# Proteins in the extracellular matrix deposit left by cultured human umbilical vein endothelial cells [1-339 of 1696]

Cultured umbilical vein endothelial cells were removed from their dishes with a non-enzymatic citrate solution. The material left on the plate was scraped off and analysed by gel-based label-free proteomics. This deposit contains extracellular matrix laid down by the cells, and it was examined to find out whether vimentin is deposited outside the cell.

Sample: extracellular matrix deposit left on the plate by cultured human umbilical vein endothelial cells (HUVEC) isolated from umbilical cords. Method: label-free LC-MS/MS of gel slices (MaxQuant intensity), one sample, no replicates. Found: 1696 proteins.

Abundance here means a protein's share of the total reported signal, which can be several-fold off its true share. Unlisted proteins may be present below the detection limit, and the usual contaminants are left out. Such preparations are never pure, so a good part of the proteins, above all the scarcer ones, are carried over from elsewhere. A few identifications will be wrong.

| gene | accession | share (%) | known location |
| --- | --- | --- | --- |
| FN1 | P02751 | 20 | secreted and extracellular space |
| ACTB | P60709 | 14 | cytoplasm and cytoskeleton |
| THBS1 | P07996 | 5.6 | secreted and cell surface |
| HSPG2 | P98160 | 5.1 | secreted and extracellular space |
| VIM | P08670 | 4.3 | cytoplasm and cytoskeleton |
| MYH9 | P35579 | 3.4 | cytoplasm and cytoskeleton |
| SERPINE1 | P05121 | 1.5 | secreted |
| KRT7 | P08729 | 1.2 | cytoplasm |
| ITGB1 | P05556 | 1.1 | cell membrane and cell projection |
| TUBA1B | P68363 | 0.97 | cytoplasm and cytoskeleton |
| TGM2 | P21980 | 0.88 | cytoplasm and cytosol |
| EEF1A1/EEF1A1P5 | P68104 | 0.87 | cytoplasm and nucleus |
| ANXA2/ANXA2P2 | P07355 | 0.72 | secreted and extracellular space |
| ENO1 | P06733 | 0.72 | cytoplasm and cell membrane |
| GAPDH | P04406 | 0.7 | cytoplasm and cytosol |
| HSP90AA1 | P07900 | 0.65 | nucleus and cytoplasm |
| FLNB | O75369 | 0.62 | cytoplasm and cell cortex |
| CKAP4 | Q07065 | 0.6 | endoplasmic reticulum and cell membrane |
| ITGA5 | P08648 | 0.6 | cell membrane and cell junction |
| KRT18 | P05783 | 0.57 | nucleus and cytoplasm |
| MMRN2 | Q9H8L6 | 0.56 | secreted and extracellular space |
| TUBB2A/TUBB2B | Q13885 | 0.56 | cytoplasm and cytoskeleton |
| PLEC | Q15149 | 0.53 | cytoplasm and cytoskeleton |
| HSP90AB1 | P08238 | 0.5 | cytoplasm and melanosome |
| FLNA | P21333 | 0.48 | cytoplasm and cell cortex |
| CD9 | P21926 | 0.46 | cell membrane and membrane |
| HSPA8 | P11142 | 0.38 | cytoplasm and melanosome |
| PKM | P14618 | 0.38 | cytoplasm and nucleus |
| STOM | P27105 | 0.37 | cell membrane and cytoplasm |
| HSPD1 | P10809 | 0.36 | mitochondrion |
| H2AZ2/H2AZ1 | Q71UI9 | 0.33 | nucleus and chromosome |
| NPM1 | P06748 | 0.31 | nucleus and nucleolus |
| MYO1C | O00159 | 0.3 | cytoplasm and nucleus |
| ALDOA | P04075 | 0.3 | cytoplasm and myofibril |
| TLN1 | Q9Y490 | 0.3 | cell projection and ruffle membrane |
| HSP90B1 | P14625 | 0.29 | endoplasmic reticulum and sarcoplasmic reticulum lumen |
| GNAI2 | P04899 | 0.28 | cytoplasm and cytoskeleton |
| MSN | P26038 | 0.28 | cell membrane and cytoplasm |
| EEF2 | P13639 | 0.28 | cytoplasm and nucleus |
| TUBB4B | P68371 | 0.25 | cytoplasm and cytoskeleton |
| ENG | P17813 | 0.25 | cell membrane |
| RPS27A/UBB/UBC | P62979 | 0.25 | cytoplasm and nucleus |
| CFL1 | P23528 | 0.24 | nucleus and cytoplasm |
| SPARC | P09486 | 0.24 | secreted and extracellular space |
| CLTC | Q00610 | 0.24 | cytoplasmic vesicle membrane and membrane |
| CD59 | P13987 | 0.24 | cell membrane and secreted |
| GNB1 | P62873 | 0.23 |  |
| RPS3 | P23396 | 0.23 | cytoplasm and nucleus |
| GDF15 | Q99988 | 0.22 | secreted |
| CCN1 | O00622 | 0.22 | secreted |
| RANBP2 | P49792 | 0.22 | nucleus and nuclear pore complex |
| APOE | P02649 | 0.22 | secreted and extracellular space |
| PPIA | P62937 | 0.21 | cytoplasm and secreted |
| H4C1 | P62805 | 0.21 | nucleus and chromosome |
| COL4A2 | P08572 | 0.21 | secreted and extracellular space |
| TXNDC5 | Q8NBS9 | 0.21 | endoplasmic reticulum |
| LDHA | P00338 | 0.21 | cytoplasm |
| DYNC1H1 | Q14204 | 0.2 | cytoplasm and cytoskeleton |
| LGALS1 | P09382 | 0.19 | secreted and extracellular space |
| COL4A1 | P02462 | 0.19 | secreted and extracellular space |
| H2BC14/H2BC15/H2BC9/… | Q99879 | 0.19 | nucleus and chromosome |
| CCN2 | P29279 | 0.18 | secreted and extracellular space |
| RAB11B | Q15907 | 0.18 | recycling endosome membrane and cytoplasmic vesicle |
| ANXA1 | P04083 | 0.18 | nucleus and cytoplasm |
| TUBB | P07437 | 0.18 | cytoplasm and cytoskeleton |
| ATP5F1A | P25705 | 0.18 | mitochondrion and cell membrane |
| PGK1 | P00558 | 0.17 | cytoplasm and cytosol |
| RAN | P62826 | 0.17 | nucleus and cytoplasm |
| H3C1/H3C15/H3-4/… | P68431 | 0.17 | nucleus and chromosome |
| ITGAV | P06756 | 0.17 | cell membrane and cell junction |
| RACK1 | P63244 | 0.17 | cell membrane and cytoplasm |
| RTN4 | Q9NQC3 | 0.16 | endoplasmic reticulum and cell membrane |
| PFN1 | P07737 | 0.16 | cytoplasm and cytoskeleton |
| MYOF | Q9NZM1 | 0.16 | cell membrane and nucleus |
| ATP1A1 | P05023 | 0.16 | cell membrane and basolateral cell membrane |
| CLIC1 | O00299 | 0.16 | nucleus and cytoplasm |
| C3 | P01024 | 0.15 | secreted and cell surface |
| EIF4A1 | P60842 | 0.15 | cytoplasm and perinuclear region |
| FBN1 | P35555 | 0.15 | secreted and extracellular space |
| WDR1 | O75083 | 0.14 | cytoplasm and cytoskeleton |
| IGFBP7 | Q16270 | 0.14 | secreted |
| ANXA5 | P08758 | 0.14 |  |
| HHIP | Q96QV1 | 0.14 | cell membrane and secreted |
| PFKP | Q01813 | 0.14 | cytoplasm |
| RPLP0/RPLP0P6 | P05388 | 0.14 | nucleus and cytoplasm |
| MMRN1 | Q13201 | 0.14 | secreted |
| PECAM1 | P16284 | 0.14 | cell membrane and membrane raft |
| MYH10 | P35580 | 0.13 | cell projection and lamellipodium |
| ARF4 | P18085 | 0.13 | Golgi and membrane |
| MCAM | P43121 | 0.13 | membrane |
| SLC25A5 | P05141 | 0.13 | mitochondrion and membrane |
| RPL7 | P18124 | 0.13 | cytoplasm |
| YWHAZ | P63104 | 0.13 | cytoplasm and melanosome |
| PRDX1 | Q06830 | 0.13 | cytoplasm and melanosome |
| EPHA2 | P29317 | 0.13 | cell membrane and cell projection |
| LDHB | P07195 | 0.13 | cytoplasm and mitochondrion |
| RPN1 | P04843 | 0.13 | endoplasmic reticulum and melanosome |
| LTBP1 | Q14766 | 0.13 | secreted and extracellular space |
| FHL2 | Q14192 | 0.13 | cytoplasm and nucleus |
| ACTN4 | O43707 | 0.12 | nucleus and cytoplasm |
| LMNA | P02545 | 0.12 | nucleus and nucleoplasm |
| ACTA1/ACTC1/ACTG2/… | P68133 | 0.12 | cytoplasm and cytoskeleton |
| RPSA | P08865 | 0.11 | cell membrane and cytoplasm |
| HSPA5 | P11021 | 0.11 | endoplasmic reticulum and melanosome |
| TUBB3 | Q13509 | 0.11 | cytoplasm and cytoskeleton |
| RAC1/RAC3 | P63000 | 0.11 | cell membrane and melanosome |
| ATP5F1B | P06576 | 0.1 | mitochondrion |
| RAB1A | P62820 | 0.1 | Golgi and endoplasmic reticulum |
| RPS18 | P62269 | 0.1 | cytoplasm |
| NCL | P19338 | 0.098 | nucleus and nucleolus |
| MVP | Q14764 | 0.098 | cytoplasm and nucleus |
| CANX | P27824 | 0.097 | endoplasmic reticulum and mitochondrion |
| MYL6 | P60660 | 0.095 |  |
| SNAP23 | O00161 | 0.095 | cell membrane and synapse |
| P4HB | P07237 | 0.094 | endoplasmic reticulum and melanosome |
| EHD1 | Q9H4M9 | 0.094 | recycling endosome membrane and early endosome membrane |
| ALCAM | Q13740 | 0.087 | cell membrane and cell projection |
| RPS7 | P62081 | 0.087 | cytoplasm and cytoskeleton |
| ACTN1 | P12814 | 0.086 | cytoplasm and cytoskeleton |
| VDAC2 | P45880 | 0.085 | mitochondrion and membrane |
| VWF | P04275 | 0.083 | secreted and extracellular space |
| BSG | P35613 | 0.083 | melanosome and cell membrane |
| RPN2 | P04844 | 0.082 | endoplasmic reticulum |
| EHD4 | Q9H223 | 0.081 | early endosome membrane and recycling endosome membrane |
| RRAS | P10301 | 0.08 | cell membrane |
| YWHAE | P62258 | 0.079 | nucleus and cytoplasm |
| HNRNPK | P61978 | 0.079 | cytoplasm and nucleus |
| CLEC14A | Q86T13 | 0.078 | membrane |
| SLC25A3 | Q00325 | 0.078 | mitochondrion |
| TAGLN | Q01995 | 0.077 | cytoplasm |
| EEF1G | P26641 | 0.077 |  |
| EFEMP1 | Q12805 | 0.076 | secreted and extracellular space |
| RPS3A | P61247 | 0.076 | cytoplasm and nucleus |
| PGAM1 | P18669 | 0.075 |  |
| IQGAP1 | P46940 | 0.074 | cell membrane and nucleus |
| RHOA | P61586 | 0.073 | cell membrane and cytoplasm |
| PDIA3 | P30101 | 0.072 | endoplasmic reticulum and melanosome |
| TKT | P29401 | 0.071 |  |
| SERPINH1 | P50454 | 0.071 | endoplasmic reticulum |
| CLIC4 | Q9Y696 | 0.071 | cytoplasm and cytoskeleton |
| RPS16 | P62249 | 0.07 | cytoplasm and nucleus |
| HNRNPA1/HNRNPA1L2 | P09651 | 0.07 | nucleus and cytoplasm |
| JUP | F5GWP8 | 0.069 |  |
| COL18A1 | P39060 | 0.066 | secreted and extracellular space |
| TFRC | P02786 | 0.066 | cell membrane and melanosome |
| GNB2 | P62879 | 0.066 | cytoplasm and perinuclear region |
| RAB5C | P51148 | 0.065 | cell membrane and early endosome membrane |
| ANGPTL4 | Q9BY76 | 0.064 | secreted and extracellular space |
| CCT5 | P48643 | 0.064 | cytoplasm and cytoskeleton |
| FABP5 | Q01469 | 0.064 | cytoplasm and nucleus |
| POTEE/POTEF | Q6S8J3 | 0.062 |  |
| FASN | P49327 | 0.062 | cytoplasm and melanosome |
| CCT7 | Q99832 | 0.062 | cytoplasm |
| SEC22B | O75396 | 0.062 | endoplasmic reticulum and Golgi |
| RPL12 | P30050 | 0.062 | cytoplasm |
| ILK | Q13418 | 0.062 | cell junction and focal adhesion |
| MMP1 | P03956 | 0.062 | secreted and extracellular space |
| HSPA6/HSPA7 | P17066 | 0.061 |  |
| CTNNA1 | P35221 | 0.061 | cytoplasm and cytoskeleton |
| TMED9 | Q9BVK6 | 0.061 | endoplasmic reticulum and Golgi |
| HNRNPA2B1 | P22626 | 0.06 | nucleus and nucleoplasm |
| VCL | P18206 | 0.06 | cell membrane and cell junction |
| PSME2 | Q9UL46 | 0.06 |  |
| BCAP31 | P51572 | 0.06 | endoplasmic reticulum |
| HSPB1 | P04792 | 0.06 | cytoplasm and nucleus |
| UBA1 | P22314 | 0.06 | cytoplasm and mitochondrion |
| GFPT1 | Q06210 | 0.059 |  |
| ANXA6 | P08133 | 0.059 | cytoplasm and melanosome |
| RPS11 | P62280 | 0.058 | cytoplasm and nucleus |
| RPS5 | P46782 | 0.058 | cytoplasm and nucleus |
| CCT8 | P50990 | 0.058 | cytoplasm and cytoskeleton |
| RPL4 | P36578 | 0.057 | cytoplasm |
| PCBP1 | Q15365 | 0.056 | nucleus and cytoplasm |
| TPI1 | P60174 | 0.056 | cytoplasm |
| TCP1 | P17987 | 0.056 | cytoplasm and cytosol |
| CS | O75390 | 0.056 | mitochondrion |
| SLC3A2 | P08195 | 0.056 | apical cell membrane and cell membrane |
| RAB6A | P20340 | 0.055 | Golgi and cytoplasmic vesicle |
| PHB1 | P35232 | 0.055 | mitochondrion and nucleus |
| UCHL1 | P09936 | 0.055 | cytoplasm and endoplasmic reticulum |
| CLU | P10909 | 0.055 | secreted and cytoplasm |
| LAMP1 | P11279 | 0.055 | lysosome and endosome membrane |
| HINT1 | P49773 | 0.054 | cytoplasm and nucleus |
| RAB7A | P51149 | 0.054 | cytoplasmic vesicle and phagosome membrane |
| RPS9 | P46781 | 0.054 | cytoplasm and nucleus |
| ARF5 | P84085 | 0.054 | Golgi and cytoplasm |
| HLA-A | P04439 | 0.054 | cell membrane and endoplasmic reticulum |
| HNRNPU | Q00839 | 0.053 | nucleus and chromosome |
| CCT6A | P40227 | 0.053 | cytoplasm |
| RPS8 | P62241 | 0.053 | cytoplasm and membrane |
| RPL11 | P62913 | 0.052 | nucleus and nucleolus |
| LRPPRC | P42704 | 0.051 | mitochondrion and nucleus |
| PHB2 | Q99623 | 0.051 | mitochondrion and cytoplasm |
| RAB32 | Q13637 | 0.051 | mitochondrion and cytoplasmic vesicle |
| ZYX | Q15942 | 0.05 | cytoplasm and cytoskeleton |
| ITGA2 | P17301 | 0.05 | membrane |
| GSTP1 | P09211 | 0.05 | cytoplasm and mitochondrion |
| AHCY | P23526 | 0.05 | cytoplasm and melanosome |
| TAGLN2 | P37802 | 0.05 |  |
| VDAC1 | P21796 | 0.05 | mitochondrion and cell membrane |
| FSCN1 | Q16658 | 0.049 | cytoplasm and cytosol |
| XRCC5 | P13010 | 0.049 | nucleus and nucleolus |
| MYL12A/MYL12B | P19105 | 0.049 |  |
| CSRP1 | P21291 | 0.048 | nucleus |
| PRSS23 | O95084 | 0.048 | secreted |
| CD151 | P48509 | 0.047 | cell membrane |
| SLC16A3 | O15427 | 0.047 | cell membrane and basolateral cell membrane |
| RAP1B/RAP1BL | P61224 | 0.047 | cell membrane and cytoplasm |
| TUFM | P49411 | 0.046 | mitochondrion |
| LOXL2 | Q9Y4K0 | 0.045 | secreted and extracellular space |
| FLNC | Q14315 | 0.045 | cytoplasm and membrane |
| HSPA9 | P38646 | 0.045 | mitochondrion and nucleus |
| SEC61A1/SEC61A2 | P61619 | 0.044 | endoplasmic reticulum |
| GNAI3 | P08754 | 0.044 | cytoplasm and cell membrane |
| CD44 | P16070 | 0.044 | cell membrane and cell projection |
| EPRS1 | P07814 | 0.044 | cytoplasm and cytosol |
| ACTR2 | P61160 | 0.044 | cytoplasm and cytoskeleton |
| PPIB | P23284 | 0.043 | virion and endoplasmic reticulum |
| MYH14 | Q7Z406 | 0.043 |  |
| LMAN1 | P49257 | 0.043 | endoplasmic reticulum and Golgi |
| ARL6IP5 | O75915 | 0.043 | endoplasmic reticulum and cell membrane |
| RPS15A | P62244 | 0.042 | cytoplasm and nucleus |
| PTX3 | P26022 | 0.042 | secreted |
| LAMC1 | P11047 | 0.042 | secreted and extracellular space |
| CSE1L | P55060 | 0.041 | cytoplasm and nucleus |
| GARS1 | P41250 | 0.041 | cytoplasm and cell projection |
| LRRC59 | Q96AG4 | 0.041 | microsome membrane and endoplasmic reticulum |
| RAP2B | P61225 | 0.04 | recycling endosome membrane |
| RPS4X | P62701 | 0.04 | cytoplasm and nucleus |
| EPB41L3 | Q9Y2J2 | 0.04 | cytoplasm and cytoskeleton |
| GPI | P06744 | 0.039 | cytoplasm and secreted |
| ACTR1A | P61163 | 0.039 | cytoplasm and cytoskeleton |
| CAP1 | Q01518 | 0.038 | cell membrane |
| ATP2A2 | P16615 | 0.038 | endoplasmic reticulum and sarcoplasmic reticulum membrane |
| DPYSL3 | Q14195 | 0.038 | cytoplasm and cell projection |
| THSD4 | Q6ZMP0 | 0.038 | secreted and extracellular space |
| RPS19 | P39019 | 0.038 | cytoplasm and nucleus |
| DHX9 | Q08211 | 0.037 | nucleus and nucleoplasm |
| APMAP | Q9HDC9 | 0.037 | membrane |
| RPL10A | P62906 | 0.037 | cytoplasm |
| RPS20 | P60866 | 0.037 | cytoplasm |
| RALA | P11233 | 0.037 | cell membrane and cleavage furrow |
| RPL10 | F8W7C6 | 0.037 |  |
| RNH1 | P13489 | 0.037 | cytoplasm and nucleus |
| CCT2 | P78371 | 0.037 | cytoplasm |
| CCT3 | P49368 | 0.037 | cytoplasm |
| COL3A1 | P02461 | 0.035 | secreted and extracellular space |
| SIGLEC16/SIGLEC10 | A6NMB1 | 0.035 | membrane |
| C1QC | P02747 | 0.035 | secreted and cell surface |
| USP14 | P54578 | 0.035 | cytoplasm and cell membrane |
| RPS14 | P62263 | 0.035 | cytoplasm and nucleus |
| PRDX6 | P30041 | 0.035 | cytoplasm and lysosome |
| HADHA | P40939 | 0.035 | mitochondrion |
| BGN | P21810 | 0.035 | secreted and extracellular space |
| EIF5A/EIF5AL1/EIF5A2 | P63241 | 0.035 | cytoplasm and nucleus |
| RPL13A | P40429 | 0.035 | cytoplasm |
| PLS3 | P13797 | 0.035 | cytoplasm |
| MDH2 | P40926 | 0.035 | mitochondrion |
| HNRNPH1 | P31943 | 0.034 | nucleus and nucleoplasm |
| PLOD2 | O00469 | 0.034 | rough endoplasmic reticulum membrane |
| LTBP2 | Q14767 | 0.034 | secreted and extracellular space |
| RPL3 | P39023 | 0.033 | nucleus and nucleolus |
| RPS2 | P15880 | 0.033 | cytoplasm and nucleus |
| ITGB3 | P05106 | 0.033 | cell membrane and cell projection |
| CTNND1 | O60716 | 0.033 | cell junction and adherens junction |
| PGRMC2 | O15173 | 0.033 | membrane and nucleus |
| SLC16A1 | P53985 | 0.033 | cell membrane and basolateral cell membrane |
| SERPINA3 | P01011 | 0.033 | secreted |
| LMAN2 | Q12907 | 0.033 | endoplasmic reticulum and Golgi |
| SULF1 | Q8IWU6 | 0.033 | endoplasmic reticulum and Golgi |
| ATP2B4 | P23634 | 0.033 | cell membrane and cell projection |
| HNRNPM | P52272 | 0.032 | nucleus and nucleolus |
| TUBB6 | Q9BUF5 | 0.032 | cytoplasm and cytoskeleton |
| HNRNPC/HNRNPCL1 | P07910 | 0.032 | nucleus |
| PVR | P15151 | 0.032 | cell membrane and secreted |
| TGFBI | Q15582 | 0.032 | secreted and extracellular space |
| TUBA1C | Q9BQE3 | 0.032 | cytoplasm and cytoskeleton |
| GDF6 | Q6KF10 | 0.032 | secreted |
| GNA11 | P29992 | 0.032 | cell membrane and cytoplasm |
| PGD | P52209 | 0.031 | cytoplasm |
| PROCR | Q9UNN8 | 0.031 | membrane |
| CAVIN1 | Q6NZI2 | 0.031 | membrane and caveola |
| CCT4 | P50991 | 0.031 | cytoplasm and melanosome |
| ATP13A1 | Q9HD20 | 0.031 | endoplasmic reticulum |
| ARPC4 | P59998 | 0.031 | cytoplasm and cytoskeleton |
| DAD1 | P61803 | 0.03 | endoplasmic reticulum |
| PTGFRN | Q9P2B2 | 0.03 | endoplasmic reticulum and Golgi |
| DSP | P15924 | 0.03 | cell junction and desmosome |
| DDOST | P39656 | 0.03 | endoplasmic reticulum |
| DSTN | P60981 | 0.03 |  |
| VAT1 | Q99536 | 0.03 | cytoplasm and mitochondrion |
| RPL14 | P50914 | 0.029 | cytoplasm |
| ATP1B3 | P54709 | 0.029 | apical cell membrane and basolateral cell membrane |
| CALR | P27797 | 0.029 | endoplasmic reticulum and cytoplasm |
| RARS1 | P54136 | 0.029 | cytoplasm and cytosol |
| YWHAQ | P27348 | 0.029 | cytoplasm |
| EHD2 | Q9NZN4 | 0.029 | cell membrane and membrane |
| PTPRF | P10586 | 0.029 | membrane |
| IKBIP | Q70UQ0 | 0.028 | endoplasmic reticulum |
| C1QA | P02745 | 0.028 | secreted and cell surface |
| FERMT2 | Q96AC1 | 0.028 | cytoplasm and cell cortex |
| NT5E | P21589 | 0.028 | cell membrane |
| C1QB | P02746 | 0.028 | secreted and cell surface |
| VCP | P55072 | 0.028 | cytoplasm and cytosol |
| DARS1 | P14868 | 0.028 | cytoplasm and cytosol |
| RAB2A | P61019 | 0.027 | endoplasmic reticulum and melanosome |
| CAPZA1 | P52907 | 0.027 | cytoplasm and cytoskeleton |
| SRPRB | Q9Y5M8 | 0.027 | endoplasmic reticulum |
| SND1 | Q7KZF4 | 0.027 | cytoplasm and nucleus |
| ARF1/ARF3 | P84077 | 0.027 | Golgi and synapse |
| GANAB | Q14697 | 0.026 | endoplasmic reticulum and Golgi |
| PTGS1 | P23219 | 0.026 | microsome membrane and endoplasmic reticulum |
| SSR1 | P43307 | 0.026 | endoplasmic reticulum |
| PLP2 | Q04941 | 0.025 | membrane |
| SEC61B | P60468 | 0.025 | endoplasmic reticulum |
| NQO1 | P15559 | 0.025 | cytoplasm and cytosol |
| DDX3X/DDX3Y | O00571 | 0.025 | cell membrane and nucleus |
| RPS6 | P62753 | 0.025 | cytoplasm and nucleus |
| LAMB1 | P07942 | 0.025 | secreted and extracellular space |
| PRKDC | P78527 | 0.025 | nucleus and nucleolus |
| COL12A1 | Q99715 | 0.025 | secreted and extracellular space |
| ACADVL | P49748 | 0.025 | mitochondrion |
| HSD17B10 | Q99714 | 0.024 | mitochondrion |
| SMAP | O00193 | 0.023 |  |
| EIF2S1 | P05198 | 0.023 | cytoplasm and stress granule |
| EEF1D | P29692 | 0.023 | nucleus |
| MT-CO2 | P00403 | 0.023 | mitochondrion |
| STAT1 | P42224 | 0.022 | cytoplasm and nucleus |
| SPTBN1 | Q01082 | 0.022 | cytoplasm and cytoskeleton |
| SAA4 | P35542 | 0.022 | secreted |
| GJA1 | P17302 | 0.022 | cell membrane and cell junction |
| TARS1 | P26639 | 0.022 | cytoplasm |
| COTL1 | Q14019 | 0.022 | cytoplasm and cytoskeleton |
| RAB14 | P61106 | 0.022 | recycling endosome and early endosome membrane |
| CTNNB1 | P35222 | 0.022 | cytoplasm and nucleus |
| NECTIN2 | Q92692 | 0.022 | cell membrane |
| PSMA5 | P28066 | 0.022 | cytoplasm and nucleus |
| C4B | P0C0L5 | 0.022 | secreted and synapse |
| HADHB | P55084 | 0.021 | mitochondrion and endoplasmic reticulum |

Fibronectin is the most abundant protein in the deposit. Thrombospondin-1 and the basement-membrane proteoglycan perlecan (HSPG2) also rank highly, along with endothelial matrix and surface proteins such as multimerin-2, endoglin, integrins α5 and β1, and transglutaminase 2. Actin, myosin-9, tubulin and histones are also abundant, which suggests that cell remnants and focal-adhesion material stay attached to the plate along with the matrix.